## TAOK1 non-specific serine/threonine protein kinase in Sus scrofa

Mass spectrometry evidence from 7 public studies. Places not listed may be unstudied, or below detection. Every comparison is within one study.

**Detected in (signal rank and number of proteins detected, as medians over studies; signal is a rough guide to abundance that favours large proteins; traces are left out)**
- granulosa cells | no. 1200 of 4300 (1 study)
- caudate nucleus | no. 2500 of 5100 (1 study)
- anterior pituitary cells | no. 2800 of 6400 (1 study)
- pancreatic ductal organoids | no. 3200 of 8300 (1 study)
- pancreas | no. 3200 of 6900 (1 study)
- cerebral cortex | no. 2700 of 4600 (1 study)
- longissimus dorsi muscle | no. 3200 of 5100 (1 study)

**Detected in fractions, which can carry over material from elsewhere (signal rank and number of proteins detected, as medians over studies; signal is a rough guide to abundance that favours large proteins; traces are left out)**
- seminal plasma, extracellular vesicles | no. 310 of 1800 (1 study)